## Vitamin K-dependent protein S (Pros1), Rattus norvegicus

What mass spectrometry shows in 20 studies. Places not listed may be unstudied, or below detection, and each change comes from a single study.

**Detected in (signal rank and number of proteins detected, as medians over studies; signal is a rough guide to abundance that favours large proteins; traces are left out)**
blood plasma | #140 of 670 (2 studies, 110 to 160)
cerebrospinal fluid | #290 of 480 (1 study)
bone marrow mesenchymal stromal cells | #1700 of 7300 (1 study)
urine | #970 of 1900 (1 study)
glomerulus | #2100 of 6200 (1 study)
prostate | #2000 of 3900 (1 study)
liver | #2600 of 4600 (3 studies, 2500 to 3200)
heart | #2900 of 4600 (3 studies, 2600 to 3500)
right atrium | #3500 of 5700 (1 study)
left atrium | #3600 of 5600 (1 study)
INS-1E cells | #4900 of 10000 (1 study)
right ventricle | #3600 of 5300 (1 study)
neurointermediate lobe of pituitary | #4900 of 7800 (1 study)
kidney | #5100 of 7600 (2 studies, 5000 to 5200)

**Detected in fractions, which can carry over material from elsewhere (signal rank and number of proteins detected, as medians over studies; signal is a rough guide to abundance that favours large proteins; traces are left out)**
C6 cells, culture medium | #140 of 630 (1 study)

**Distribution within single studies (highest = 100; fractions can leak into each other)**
fractions of INS-1E cells: membranes 100, whole 47, nucleus 42, cytoplasm 9

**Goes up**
4 h after 13.5 min ischemia-reperfusion vs early time point, without preconditioning [left ventricular myocardium of adult male Sprague-Dawley rats]: 2.2x (n=8)
3 h after oleic acid vs before treatment [lung tissue of rats]: 3.5x (n=3)
6 h after oleic acid vs before treatment [lung tissue of rats]: 3.7x (n=3)
24 h after oleic acid vs before treatment [lung tissue of rats]: 1.8x (n=3)
cryoapplication spinal cord injury site vs intact (15 h) [spinal cord of adult Sprague-Dawley rats]: 12x (n=2)

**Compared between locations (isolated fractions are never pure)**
defect callus with scaffold vs contralateral bone, non-diabetic rats, 21 days [femoral bone tissue of rats]: 2.6x lower (n=4)
cytoplasm vs total lysate [Rattus norvegicus INS-1E cells]: 7.9x lower (n=3)
membrane fraction vs total lysate [Rattus norvegicus INS-1E cells]: 1.7x higher (n=3)
tubules vs glomeruli, after ex vivo perifusion [Rattus norvegicus]: 19x lower (n=3)